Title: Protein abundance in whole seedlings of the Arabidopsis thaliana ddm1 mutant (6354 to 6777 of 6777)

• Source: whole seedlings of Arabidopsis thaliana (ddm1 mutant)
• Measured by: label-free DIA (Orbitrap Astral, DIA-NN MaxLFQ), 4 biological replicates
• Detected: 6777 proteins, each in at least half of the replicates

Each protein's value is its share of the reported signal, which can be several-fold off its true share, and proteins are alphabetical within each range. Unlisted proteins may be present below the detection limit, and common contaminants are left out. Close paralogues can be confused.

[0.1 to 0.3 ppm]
ABCB20 (ABC transporter B family member 20) [Q9M3B9]; AIG2LC (AIG2-like protein C) [A2RVS4]; AP3M (AP-3 complex subunit mu) [F4I562]; ARP3 (Actin-related protein 3) [Q9SAF1]; At1g06200 (Peptidase S24/S26A/S26B/S26C family protein) [Q8W476]; At1g19450 (Sugar transporter ERD6-like 4) [Q93YP9]; At1g19860 (Zinc finger CCCH domain-containing protein 6) [Q56XU4]; At1g21160 (Eukaryotic translation initiation factor 5B) [C0SUW8]; At1g58110 (Basic-leucine zipper (BZIP) transcription factor family protein) [F4I9R1]; At2g19270 (At2g19270) [O64560]; At2g27500 (Glucan endo-1,3-beta-glucosidase 14) [Q9ZQG9]; At3g16200 (DNA-directed RNA polymerase subunit beta) [Q9LU25]; At3g19080 (SWIB complex BAF60b domain-containing protein) [A0A178V7N9]; At3g24040 (Core-2/I-branching beta-1,6-N-acetylglucosaminyltransferase family protein) [Q9LIQ3]; At3g56820 (AT3g56820/T8M16_150) [Q94EG4]; At4g25180 (At4g25180) [Q6ICW8]; At4g28025 (Uncharacterized protein At4g28025) [Q9C5F3]; At4g30490 (AFG1-like ATPase family protein) [Q8L517]; At5g02830 (Pentatricopeptide repeat-containing protein At5g02830, chloroplastic) [Q8GYL7]; At5g05360 (Uncharacterized protein) [F4JZA9]; At5g19300 (At5g19300) [Q6NLH7]; At5g20220 (Zinc knuckle (CCHC-type) family protein) [A0A1P8BB42]; At5g24840 (tRNA (guanine-N(7)-)-methyltransferase) [Q8GXB7]; At5g38980 (At5g38980) [Q8GXY9]; At5g49100 (Vitellogenin-like protein) [Q9FH24]; At5g53895 (At5g53895) [Q6NMD7].
ATI2 (ATG8-interacting protein 2) [Q8VY98]; AUG2 (AUGMIN subunit 2) [O48767]; BASS2 (Sodium/pyruvate cotransporter BASS2, chloroplastic) [Q1EBV7]; BPL5 (At5g46870) [Q6NM69]; CGLD27 (Protein CONSERVED IN THE GREEN LINEAGE AND DIATOMS 27, chloroplastic) [Q9FN15]; CXE18 (Probable carboxylesterase 18) [Q9LT10]; CYP71B34 (Cytochrome P450 71B34) [Q9LIP6]; DNK (At1g72040) [Q501D4]; ELF5 (Protein EARLY FLOWERING 5) [Q9LV14]; ESP1 (Hydroxyproline-rich glycoprotein family protein) [A0A1P8AMZ0]; F26K9_80 (Uncharacterized protein At3g62650; F26K9_80) [Q9LZK0]; FPP3 (Filament-like plant protein 3) [Q9MA92]; FUT4 (Probable fucosyltransferase 4) [Q9SJP2]; GAUT7 (Probable galacturonosyltransferase 7) [Q9ZVI7]; MED4 (Mediator of RNA polymerase II transcription subunit 4) [Q9LZ00]; MIJ24.9 (Large ribosomal subunit protein mL53) [Q940G3]; MLO2 (MLO-like protein 2) [Q9SXB6]; MWD22.17 (At5g51220) [Q500Z1]; MZB10.1 (Mitochondrial inner membrane protease subunit 2) [Q9S724]; NOC3 (Nucleolar complex-associated protein 3) [F4IDJ0]; NRPA2 (DNA-directed RNA polymerase I subunit 2) [F4I366]; PAS1 (Peptidyl-prolyl cis-trans isomerase PASTICCINO1) [Q7DMA9]; PHR2 (Blue-light photoreceptor PHR2) [Q8LB72]; RNE (Ribonuclease E/G-like protein, chloroplastic) [F4IV66]; S40-7 (Protein S40-7) [Q9LKA1]; SDJ2 (Chaperone DnaJ-domain superfamily protein) [A0A1P8B2U5].
SRL1 (Pre-mRNA splicing factor SR-like 1) [Q8RWB1]; STR8 (Rhodanese-like domain-containing protein 8, chloroplastic) [F4I933]; SUS3 (Sucrose synthase 3) [Q9M111]; T16L24.200 (Large ribosomal subunit protein mL43) [Q9M1A3]; TAF6 (Transcription initiation factor TFIID subunit 6) [Q9MAU3]; TBL37 (Protein trichome birefringence-like 37) [O22960]; TOP1A (DNA topoisomerase 1 alpha) [P30181]; TPS1 (Alpha,alpha-trehalose-phosphate synthase [UDP-forming] 1) [Q9SYM4]; UGT86A2 (UDP-glycosyltransferase 86A2) [Q9ZUV0]; UGT89B1 (Flavonol 3-O-glucosyltransferase UGT89B1) [Q9C9B0]; Z97341.16 (YbaK/aminoacyl-tRNA synthetase-associated domain-containing protein) [Q940I4].

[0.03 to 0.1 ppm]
AAF (Senescence-associated protein AAF, chloroplastic) [Q9C8Y4]; ABCB21 (ABC transporter B family member 21) [Q9M1Q9]; ABCG7 (ABC transporter G family member 7) [Q9ZU35]; ABCI10 (ABC transporter I family member 10) [Q8H1R4]; ACA2 (Calcium-transporting ATPase 2, plasma membrane-type) [O81108]; AGO2 (Protein argonaute 2) [Q9SHF3]; ALKBH9C (At4g36090) [Q5RJC7]; ALT3 (Acyl-acyl carrier protein thioesterase ATL3, chloroplastic) [Q8W583]; ANN3 (Annexin D3) [Q9SE45]; AOX4 (Ubiquinol oxidase 4, chloroplastic/chromoplastic) [Q56X52]; APRF1 (Protein ANTHESIS POMOTING FACTOR 1) [Q9LYK6]; ARP9 (Actin-related protein 9) [Q9LSW2]; At1g10350 (DNAJ heat shock family protein) [Q9SY77].
At1g11330 (G-type lectin S-receptor-like serine/threonine-protein kinase At1g11330) [Q9SXB8]; At1g14010 (Transmembrane emp24 domain-containing protein p24delta7) [Q8GYG1]; At1g18700 (At1g18700/F6A14_19) [Q8VYU5]; At1g19530 (DNA polymerase epsilon catalytic subunit A) [Q93WK6]; At1g22510 (E3 ubiquitin-protein ligase RNF170-like protein (DUF 1232)) [F4I1E4]; At1g22660 (Polynucleotide adenylyltransferase family protein) [A0A1P8AU61]; At1g22970 (At1g22970/F19G10_8) [O23126]; At1g28570 (GDSL esterase/lipase At1g28570) [Q9FXJ1]; At1g30440 (BTB/POZ domain-containing protein At1g30440) [Q9S9Q9]; At1g34570 (Essential protein Yae1, N-terminal) [F4HV08]; At1g58025 (DNA-binding bromodomain-containing protein) [F4I9P7]; At1g67590 (F12A21.28) [Q9SR48]; At1g67900 (BTB/POZ domain-containing protein At1g67900) [Q9C9V6].
At1g69680 (At1g69680/T6C23_12) [Q94C15]; At1g71080 (At1g71080/F23N20_7) [Q9C9A0]; At1g71350 (Eukaryotic translation initiation factor SUI1 family protein) [Q0WUR1]; At1g71780 (WD repeat protein) [F4IA30]; At1g73350 (Ankyrin repeat protein) [A0A1P8APD7]; AT1TE46665.A__longsense__AT1TE46665.A.1:; At2g03140 (Alpha/beta-Hydrolases superfamily protein) [A0A1P8B118]; At2g05260 (Alpha/beta-Hydrolases superfamily protein) [Q9SJ35]; At2g10950 (BSD domain-containing protein) [Q9SKH9]; At2g21440 (Expressed protein) [Q9SJT4]; At2g24440 (Expressed protein) [Q9ZQ24]; At2g26920 (At2g26920) [O81015]; At2g33585 (Subtilisin-like protease) [F4IFV5].
At2g34810 (Berberine bridge enzyme-like 16) [O64745]; At2g35790 (Expressed protein) [Q9ZQQ1]; At2g35920 (DExH-box ATP-dependent RNA helicase DExH1) [F4ILR7]; At2g41020 (Polyglutamine-binding protein 1) [Q67ZZ1]; At2g42770 (Expressed protein) [Q9SJH9]; At2g44970 (Alpha/beta-Hydrolases superfamily protein) [Q84WV5]; At2g46900 (Expressed protein) [O80734]; At3g02320 (tRNA (guanine(26)-N(2))-dimethyltransferase 2) [Q9SRU7]; At3g03320 (At3g03320) [Q9SRN6]; At3g05520 (F-actin-capping protein subunit alpha) [O82631]; At3g07565 (Histone H2A deubiquitinase (DUF3755)) [F4JEH7]; At3g15080 (RNA exonuclease 4) [Q8LAA0]; At3g15710 (signal peptidase I) [Q9LW08].
At3g19870 (AP-5 complex subunit beta-like protein) [Q9LT22]; At3g27230 (At3g27230) [Q9LK30]; At3g27700 (Zinc finger CCCH domain-containing protein 41) [Q9LVX1]; At3g47490 (HNH endonuclease) [F4JBJ9]; At3g58640 (non-specific serine/threonine protein kinase) [Q94AB2]; At3g59480 (Probable fructokinase-4) [Q9M1B9]; At3g60910 (S-adenosyl-L-methionine-dependent methyltransferases superfamily protein) [Q8RXT8]; At3g62580 (Late embryogenesis abundant protein (LEA) family protein) [F4IYB7]; AT3TE48120.A__longsense__AT3TE48120.A.2:; At4g01650 (Polyketide cyclase / dehydrase and lipid transport protein) [Q9M120]; At4g03140 (NAD(P)-binding Rossmann-fold superfamily protein) [F4JI53]; At4g22740 (AT4g22740/T12H17_130) [Q940N4]; At4g25290 (DNA photolyase) [F4JSJ6].
At4g38020 (At4g38020) [Q8GYL4]; At5g03460 (Transmembrane protein) [Q9LZE0]; At5g07940 (Dentin sialophosphoprotein-like protein) [Q9FF08]; At5g09380 (RNA polymerase III RPC4) [Q9FY77]; At5g11760 (AT5g11760/T22P22_150) [Q9LYF4]; At5g15220 (AT5g15220/F8M21_110) [Q94AC6]; At5g18460 (At5g18460) [Q8LFH3]; At5g19950 (AT5G19950 protein) [Q8L502]; At5g22080 (Chaperone DnaJ-domain superfamily protein) [Q9C580]; At5g23575 (AT5g08500/MAH20_6) [Q8VZJ5]; At5g25520 (SPOC domain / Transcription elongation factor S-II protein) [A0A1P8BD97]; At5g44450 (Alpha N-terminal protein methyltransferase 1) [Q5PP70]; At5g49945 (Uncharacterized protein At5g49945) [Q94CC0].
At5g56140 (KH domain-containing protein At5g56140) [Q9FKT4]; At5g56730 (Zinc protease PQQL-like) [Q9FJT9]; At5g56890 (Protein kinase superfamily protein) [F4K946]; At5g61530 (Uncharacterized Rho GTPase-activating protein At5g61530) [Q3E875]; At5g63260 (Zinc finger CCCH domain-containing protein 67) [Q5RJC5]; ATC401 (Pentatricopeptide repeat-containing protein At5g21222) [Q8S9D1]; ATG101 (Autophagy-related protein 101) [F4K265]; ATG11 (Autophagy-related protein 11) [Q9SUG7]; ATG6 (Beclin-1-like protein) [Q9M367]; ATG7 (Ubiquitin-like modifier-activating enzyme atg7) [Q94CD5]; ATOBGM (Probable GTP-binding protein OBGM, mitochondrial) [F4HSD4]; ATSEC20 (At3g24315) [Q1LYX4]; ATSPEN2 (RNA recognition motif (RRM)-containing protein) [F4JRD9].
BCAT6 (Branched-chain-amino-acid aminotransferase 6) [Q9LPM9]; BPL3 (RNA-binding (RRM/RBD/RNP motifs) family protein) [Q949S4]; BRCC36B (Mov34/MPN/PAD-1 family protein) [F4JC55]; BRIZ1 (BRAP2 RING ZnF UBP domain-containing protein 1) [E5KGE0]; CALS2 (Callose synthase 2) [Q9SL03]; CAMTA3 (Calmodulin-binding transcription activator 3) [Q8GSA7]; CDKG2 (cyclin-dependent kinase) [Q9CAG1]; CDS5 (Phosphatidate cytidylyltransferase 5, chloroplastic) [Q9M001]; CER16 (Protein ECERIFERUM 16) [F4K8S5]; CID10 (Polyadenylate-binding protein-interacting protein 10) [Q9SG10]; CLPX3 (CLP protease regulatory subunit CLPX3, mitochondrial) [Q66GN9]; CML24 (Calcium-binding protein CML24) [P25070]; CNX3 (Cyclic pyranopterin monophosphate synthase, mitochondrial) [Q39056].
COX11 (Cytochrome c oxidase assembly protein COX11, mitochondrial) [Q8GWR0]; CRY2 (Cryptochrome-2) [Q96524]; CSN6B (COP9 signalosome complex subunit 6b) [Q8W1P0]; CYP76C1 (Cytochrome P450 76C1) [O64636]; DEG15 (Glyoxysomal processing protease, glyoxysomal) [Q8VZD4]; DFC (Protein DOWNSTREAM OF FLC) [Q9LX15]; DIM1A (Ribosomal RNA small subunit methyltransferase) [O22268]; DPMS1 (Dolichol-phosphate mannosyltransferase subunit 1) [Q9LM93]; EHD2 (EH domain-containing protein 2) [B3LF48]; ELP5 (Elongator complex protein 5) [F4IQJ2]; ENDO4 (Endonuclease 4) [F4JJL0]; ENP1 (Bystin) [Q8RWS4]; EREX (PX domain-containing protein EREX) [Q9LSB9].
F9K21.200 (Transducin/WD40 repeat-like superfamily protein) [Q9M1E5]; FRO2 (Ferric reduction oxidase 2) [P92949]; GAUT3 (Probable galacturonosyltransferase 3) [Q0WQD2]; GBPL2 (Guanylate-binding family protein) [F4ITY5]; GC2 (Golgin candidate 2) [B0F9L7]; GFL (109 kDa U5 small nuclear ribonucleoprotein component GFL) [F4JWP9]; GLIP2 (GDSL esterase/lipase 2) [Q9SYF0]; GN (ARF guanine-nucleotide exchange factor GNOM) [Q42510]; GNL1 (ARF guanine-nucleotide exchange factor GNL1) [Q9FLY5]; GRIK1 (Serine/threonine-protein kinase GRIK1) [Q93V58]; HCC2 (Protein SCO1 homolog 2, mitochondrial) [Q8LAL0]; HIPP33 (Heavy metal-associated isoprenylated plant protein 33) [F4JZL7]; HNL (Alpha-hydroxynitrile lyase) [Q9LFT6].
HOS1 (E3 ubiquitin-protein ligase HOS1) [Q84JU6]; HULK2 (Protein HUA2-LIKE 2) [F4IN78]; HXK3 (Hexokinase-3) [Q9LPS1]; IAA7 (Auxin-responsive protein IAA7) [Q38825]; IGMT1 (Indole glucosinolate O-methyltransferase 1) [Q9LPU5]; JAL17 (Jacalin-related lectin 17) [O80736]; JMJ14 (Lysine-specific demethylase JMJ14) [Q8GUI6]; KEA3 (K(+) efflux antiporter 3, chloroplastic) [Q9M0Z3]; KNAT4 (Homeobox protein knotted-1-like 4) [P48001]; LOX6 (Lipoxygenase 6, chloroplastic) [Q9CAG3]; LPXC1/LPXC5/LPXC2/… (Probable UDP-3-O-acyl-N-acetylglucosamine deacetylase 1, mitochondrial) [F4IAT8]; LUL2 (Probable E3 ubiquitin-protein ligase LUL2) [Q9LFH6]; MAGL8 (Alpha/beta-Hydrolases superfamily protein) [Q8RXN7].
MCI2.1 (P-loop containing nucleoside triphosphate hydrolases superfamily protein) [Q9FII8]; MEB1 (Membrane protein of ER body 1) [Q8W4P8]; MED15A (Mediator of RNA polymerase II transcription subunit 15a) [F4I171]; MED9 (Mediator of RNA polymerase II transcription subunit 9) [Q8RWA2]; MEE18 (Maternal effect embryo arrest 18) [A0A1P8AX45]; MES6 (Putative methylesterase 6) [F4IMK2]; MES8 (Methylesterase 8) [O80475]; MOS14 (Transportin MOS14) [Q8GUL2]; MPK20 (Mitogen-activated protein kinase 20) [Q9SJG9]; MQB2.16 (Phosphoglycerate mutase family protein) [Q9FM11]; MSG15.9 (AT5g52010/MSG15_9) [Q9FJ91]; MSL9 (Mechanosensitive ion channel protein 9) [Q84M97]; MTE17.27 (RNA-binding (RRM/RBD/RNP motifs) family protein) [F4K4W6].
MTERF13 (At1g61990/F8K4_18) [O80704]; MTERF7 (Mitochondrial transcription termination factor family protein) [Q9SD94]; MTPA2 (Metal tolerance protein A2) [Q9LXS1]; MXA21.22 (Class I glutamine amidotransferase-like superfamily protein) [F4KA45]; MXK3.7 (At5g64850) [Q0WN19]; MYB73 (Transcription factor MYB73) [O23160]; NDF5 (Protein NDH-DEPENDENT CYCLIC ELECTRON FLOW 5) [Q9C503]; NOT9A (Cell differentiation, Rcd1-like protein) [Q8RWV5]; NPU (ATP-dependent helicase/deoxyribonuclease subunit B) [Q8L776]; NTL9 (Protein NTM1-like 9) [F4JN35]; NUP133 (Nuclear pore complex protein NUP133) [F4IGA5]; NUP160 (Nuclear pore complex protein NUP160) [Q9C811]; PAIPP2 (Protein PARALOG OF AIPP2) [F4KE59].
PAL4 (Phenylalanine ammonia-lyase 4) [Q9SS45]; PBL1 (Probable serine/threonine-protein kinase PBL1) [Q8H186]; PCO4 (Plant cysteine oxidase 4) [Q9SJI9]; PER7 (Peroxidase 7) [Q9SY33]; PERK15 (Proline-rich receptor-like protein kinase PERK15) [Q9C821]; PGL1 (Probable 6-phosphogluconolactonase 1) [Q9LMX8]; PHB4 (Prohibitin-4, mitochondrial) [Q9LK25]; PHIP1 (Phragmoplastin interacting protein 1) [Q9M3B8]; PHL (Protein PHYTOCHROME-DEPENDENT LATE-FLOWERING) [F4IDB2]; PIMT2 (Protein-L-isoaspartate O-methyltransferase 2) [Q64J17]; PIRL3 (Plant intracellular Ras-group-related LRR protein 3) [Q8W4Q3]; PMEI7 (Pectinesterase inhibitor 7) [Q9SB37]; PMI2 (Protein PLASTID MOVEMENT IMPAIRED 2) [Q9C9N6].
PMP22 (Peroxisomal membrane protein PMP22) [Q9ZS51]; PRS2 (Ribose-phosphate pyrophosphokinase 2, chloroplastic) [Q42583]; PUB43 (U-box domain-containing protein 43) [Q9SFX2]; RABA1G (Ras-related protein RABA1g) [Q9LK99]; RABC2A (Ras-related protein RABC2a) [O49841]; RAF28 (non-specific serine/threonine protein kinase) [Q9M085]; RAP2-7 (Ethylene-responsive transcription factor RAP2-7) [Q9SK03]; RCPG (F5I14.10) [O04474]; RFC5 (Replication factor C subunit 5) [Q9CAQ8]; RH13 (DEAD-box ATP-dependent RNA helicase 13) [Q93Y39]; RIBF1 (FAD synthetase 1, chloroplastic) [Q9FMW8]; RNL (tRNA ligase 1) [Q0WL81]; RPP0A (Large ribosomal subunit protein uL10z) [O04204].
RPP8 (Disease resistance protein RPP8) [Q8W4J9]; RPS7 (Small ribosomal subunit protein uS7m) [P92557]; RRC1 (Protein RRC1) [Q9C5J3]; RRP44A (Exosome complex exonuclease RRP44 homolog A) [Q9SHL7]; RSH1 (Putative GTP diphosphokinase RSH1, chloroplastic) [F4JHA2]; RVE8 (Protein REVEILLE 8) [Q8RWU3]; SCAB1 (Stomatal closure-related actin-binding protein 1) [O48791]; SCAR2 (Protein SCAR2) [Q5XPJ9]; SCO2 (Protein disulfide-isomerase SCO2) [Q93YN0]; SCS9 (Putative tRNA (cytidine(32)/guanosine(34)-2'-O)-methyltransferase) [Q8GUN8]; SDR3b (Short-chain dehydrogenase reductase 3b) [Q94K41]; SHH2 (Protein SAWADEE HOMEODOMAIN HOMOLOG 2) [Q8RWJ7]; SRK2I (Serine/threonine-protein kinase SRK2I) [Q39193].
SUA (SUPPRESSOR OF ABI3-5) [F4JCU0]; SWEETIE (Protein SWEETIE) [F4HRS2]; T7M13.15 (Single-stranded nucleic acid binding R3H protein) [Q9SG83]; TGA5 (Transcription factor TGA5) [Q39163]; TK1B (Thymidine kinase b) [F4KBF5]; TOP1B (DNA topoisomerase 1 beta) [Q9FJ79]; TOPP1 (Serine/threonine-protein phosphatase PP1 isozyme 1) [P30366]; TRI (Tropinone reductase homolog At2g29330) [Q9ZW16]; UGT86A1 (UDP-glycosyltransferase 86A1) [Q9SJL0]; UGT92A1 (UDP-glycosyltransferase 92A1) [Q9LXV0]; UXT3 (UDP-xylose transporter 3) [Q8RXL8]; VHA-a2 (V-type proton ATPase subunit a2) [Q9SJT7]; VPS33 (Vacuolar protein-sorting-associated protein 33 homolog) [Q94KJ7].
VPS37-2 (Vacuolar protein-sorting-associated protein 37 homolog 2) [Q3EBL9]; WDL1 (Protein WVD2-like 1) [Q8GYX9]; WSS1B (Zinc metalloproteinase-like protein) [Q8VYQ7]; ycf2-A (Protein Ycf2) [P56786]; ZP1 (At4g17810) [Q6NNI6].

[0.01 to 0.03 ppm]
AAO4 (Aldehyde oxidase 4) [Q7G191]; ACX1.2 (Putative peroxisomal acyl-coenzyme A oxidase 1.2) [Q9ZQP2]; AHL11 (AT-hook motif nuclear-localized protein 11) [Q8L7L5]; ALDH22A1 (Aldehyde dehydrogenase 22A1) [Q0WSF1]; ARC3 (Protein ACCUMULATION AND REPLICATION OF CHLOROPLASTS 3, chloroplastic) [Q6F6B5]; At1g17360 (F28G4.18 protein) [Q9LQI8]; At1g33170 (Probable methyltransferase PMT18) [Q9C884]; At1g50020 (F2J10.10 protein) [Q9LPM3]; At1g55830 (Coiled-coil protein) [F4I1X8]; At1g65280 (DNAJ heat shock N-terminal domain-containing protein) [Q0WVU7]; At1g77540 (Acetyltransferase At1g77540) [Q9CAQ2]; At2g03270 (DNA helicase) [O81047]; At2g20010 (Gls protein (DUF810)) [Q9SL80]; At2g38000 (Chaperone protein dnaJ-like protein) [Q9SH87]; At2g40815 (Calcium-dependent lipid-binding (CaLB domain) family protein) [A0A1P8B0P5]; At3g07690 (Glycerol-3-phosphate dehydrogenase [NAD(+)] At3g07690, cytosolic) [Q9S785]; At3g17430 (Probable sugar phosphate/phosphate translocator At3g17430) [Q9LRP2]; At3g26085 (CAAX amino terminal protease family protein) [A8MRZ2]; At3g27050 (AT3g27050/MOJ10_14) [Q94JV2].
At3g29760 (Mitochondrial import inner membrane translocase subunit TIM50) [Q9LRQ0]; At4g09150 (T-complex protein 11) [F4JJB2]; At4g14385 (Histone acetyltransferase subunit NuA4-domain protein) [Q93VF4]; At4g26160 (Thioredoxin-like 2-1, chloroplastic) [Q8LEK4]; At4g36210 (Transmembrane/coiled-coil protein (DUF726)) [B3H797]; At5g04060 (Probable methyltransferase PMT7) [Q9LZA4]; At5g08440 (Transmembrane protein) [A0A1P8B9Z1]; At5g23390 (AT5g23390/T32G24_2) [Q8RX89]; At5g43520 (Cysteine/Histidine-rich C1 domain family protein) [Q9FIY8]; ATG4B (Cysteine protease ATG4b) [Q9M1Y0]; AUG5 (AUGMIN subunit 5) [Q9FMB4]; A_IG005I10.16 (Receptor-like kinase) [Q0WQL0]; BEH4 (BES1/BZR1 homolog protein 4) [Q9ZV88]; CALS12 (Callose synthase 12) [Q9ZT82]; CER26L (Protein ECERIFERUM 26-like) [Q9LIS1]; CID12 (Polyadenylate-binding protein-interacting protein 12) [Q9S7N9]; CKL5 (Casein kinase 1-like protein 5) [Q9ZUP4]; COP1 (E3 ubiquitin-protein ligase COP1) [P43254]; CWINV3 (Beta-fructofuranosidase, insoluble isoenzyme CWINV3) [Q67XZ3].
CXE16 (Probable carboxylesterase 16) [Q8LED9]; DL3215C (non-specific serine/threonine protein kinase) [Q8L7S7]; DL3551W (HAT transposon superfamily) [F4JJC1]; DL4535W (AT4g17010/dl4535w) [Q94AX0]; ENDO1 (Endonuclease 1) [Q9SXA6]; ENY (Zinc finger protein ENHYDROUS) [Q9LVQ7]; ESP3 (Pre-mRNA-splicing factor ATP-dependent RNA helicase DEAH1) [Q8VY00]; F22G10.1 (K+-H+ exchange-like protein) [Q9C8N0]; F2N1.39-01 (Chitinase domain-containing protein 1) [Q9M159]; F5K20_340 (PAR1 protein) [Q9LCZ9]; F8M21_280 (rRNA methylase-like protein) [Q9LXE4]; FC1 (Ferrochelatase-1, chloroplastic/mitochondrial) [P42043]; FL1 (At5g43870) [Q9LKC2]; GFAT1 (Glutamine--fructose-6-phosphate aminotransferase [isomerizing] 1) [Q9LIP9]; GPT (UDP-N-acetylglucosamine--dolichyl-phosphate N-acetylglucosaminephosphotransferase) [O22211]; GULLO3 (L-gulonolactone oxidase 3) [Q9LYD8]; HMGB7 (High mobility group B protein 7) [Q8LDF9]; HO2 (Probable inactive heme oxygenase 2, chloroplastic) [O48722]; HRD1B (ERAD-associated E3 ubiquitin-protein ligase HRD1B) [Q6NPT7].
JJJ1 (DNAJ protein JJJ1 homolog) [Q9C911]; M3KDELTA7 (non-specific serine/threonine protein kinase) [F4IAN2]; MCK7.8 (AT5G58210 protein) [Q8GWS7]; MEE6.21 (Myosin heavy chain-related protein) [Q9FLL5]; MGN6.19 (Nucleic acid-binding protein) [F4JXC2]; MKD1 (non-specific serine/threonine protein kinase) [Q8S9K4]; ML4 (Protein MEI2-like 4) [Q9LYN7]; MLN51 (Protein MLN51 homolog) [Q93ZJ9]; MTR4 (DExH-box ATP-dependent RNA helicase DExH9) [Q9XIF2]; MUD21.2 (AT5g66780/MUD21_2) [Q9FL02]; MYH19.17 (Catalytics) [F4KFX2]; NAR1 (Protein NAR1) [Q94CL6]; NUP96 (Nuclear pore complex protein NUP96) [Q8LLD0]; OFUT30 (O-fucosyltransferase 30) [Q1JPM5]; PEX19-1 (Peroxisome biogenesis protein 19-1) [Q9SRQ3]; PGPS1 (CDP-diacylglycerol--glycerol-3-phosphate 3-phosphatidyltransferase 1, chloroplastic/mitochondrial) [O80952]; PI4KA1 (Phosphatidylinositol 4-kinase alpha 1) [Q9SXA1]; PKL (CHD3-type chromatin-remodeling factor PICKLE) [Q9S775]; PURU2 (Formyltetrahydrofolate deformylase 2, mitochondrial) [F4JP46].
PXC3 (Leucine-rich repeat receptor-like tyrosine-protein kinase PXC3) [O22938]; rsgA (Small ribosomal subunit biogenesis GTPase RsgA 1, mitochondrial) [Q4V399]; RUS6 (Protein root UVB sensitive 6) [Q93YU2]; RZPF34 (E3 ubiquitin-protein ligase RZFP34) [Q9FFB6]; SAC1 (Phosphatidylinositol-3-phosphatase SAC1) [Q7XZU3]; SAT2 (Serine acetyltransferase 2) [Q8S895]; SCC3 (Sister-chromatid cohesion protein 3) [O82265]; SEC16B (Protein transport protein SEC16B homolog) [Q9FGK8]; SKI2 (DExH-box ATP-dependent RNA helicase DExH11) [F4JAA5]; SUVH3 (Histone-lysine N-methyltransferase, H3 lysine-9 specific SUVH3) [Q9C5P4]; T5P19_60 (Uncharacterized protein T5P19_60) [Q9LXZ9]; TAF12B (Transcription initiation factor TFIID subunit 12b) [Q940A7]; TBL16 (Protein trichome birefringence-like 16) [F4K5L5]; TFCC (Tubulin-folding cofactor C) [Q9SMR2]; TMS (Transducin family protein / WD-40 repeat family protein) [F4K0R0]; TPR16 (Heat shock protein DnaJ with tetratricopeptide repeat-containing protein) [F4K0Y5]; UBA1A (UBP1-associated proteins 1A) [Q9SHZ6]; UP6 (F17F16.6 protein) [Q9FWQ7]; VQ4 (VQ motif-containing protein 4) [Q5M750].
WOX13 (WUSCHEL-related homeobox 13) [O81788]; YUP8H12R.36 (Enhancer of polycomb-like protein) [Q8GYQ9]; Z-ISO (15-cis-zeta-carotene isomerase, chloroplastic) [Q9SAC0].

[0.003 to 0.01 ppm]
ABF4 (ABSCISIC ACID-INSENSITIVE 5-like protein 7) [Q9M7Q2]; ALKBH1C (DNA N(6)-methyladenine demethylase ALKBH1C) [Q9LJH2]; ARR12 (Two-component response regulator ARR12) [P62598]; At2g28540 (RNA binding (RRM/RBD/RNP motifs) family protein) [Q0WQD5]; At2g29580 (Zinc finger CCCH domain-containing protein 25) [Q9ZW36]; At2g41970 (Probable protein kinase At2g41970) [P93749]; At2g47020 (Peptide chain release factor 1, mitochondrial) [A2RVR7]; At3g21810 (Zinc finger CCCH domain-containing protein 40) [Q93XW7]; At3g52100 (RING/FYVE/PHD-type zinc finger family protein) [F4J5R1]; At5g17010 (D-xylose-proton symporter-like 2) [Q6AWX0]; At5g39900 (Translation factor GUF1 homolog, mitochondrial) [Q9FLE4]; BLH1 (BEL1-like homeodomain protein 1) [Q9SJ56]; COL10 (Zinc finger protein CONSTANS-LIKE 10) [Q9LUA9]; CXE20 (Carboxylesterase 20) [Q9LVB8]; F28O9.190 (AT3G57340 protein) [Q9M2L3]; FBP1 (Folate-binding protein 1) [Q94BQ5].
FH7 (Formin-like protein 7) [Q9XIE0]; HSCB (Iron-sulfur cluster co-chaperone protein HscB homolog) [Q8L7K4]; LNK2 (Protein LNK2) [F4JCX9]; MAGL9 (Alpha/beta-Hydrolases superfamily protein) [O22248]; MED25 (Mediator of RNA polymerase II transcription subunit 25) [Q7XYY2]; MJH22.10 (At5g63040) [Q29Q13]; NRPB7 (DNA-directed RNA polymerase II subunit 7) [P38421]; NRPD4 (DNA-directed RNA polymerases IV and V subunit 4) [Q6DBA5]; NSL1 (MACPF domain-containing protein NSL1) [Q9SGN6]; PDP1 (PWWP domain-containing protein 1) [F4K4D6]; PER29 (Peroxidase 29) [Q9LSP0]; PLT5 (Polyol transporter 5) [Q8VZ80]; RH25 (DEAD-box ATP-dependent RNA helicase 25) [Q94C75]; SRK2E (Serine/threonine-protein kinase SRK2E) [Q940H6]; TCP9 (Transcription factor TCP9) [O64647]; TRM11 (tRNA (guanine(10)-N(2))-methyltransferase) [Q9LIN4].
XI-1 (Myosin-5) [Q39160]; XTH14 (Xyloglucan endotransglucosylase/hydrolase protein 14) [Q9ZSU4].

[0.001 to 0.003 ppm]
At1g54310 (S-adenosyl-L-methionine-dependent methyltransferases superfamily protein) [F4HVA0]; At5g20190 (Tetratricopeptide repeat (TPR)-like superfamily protein) [F4K464]; WRKY3 (Probable WRKY transcription factor 3) [Q9ZQ70].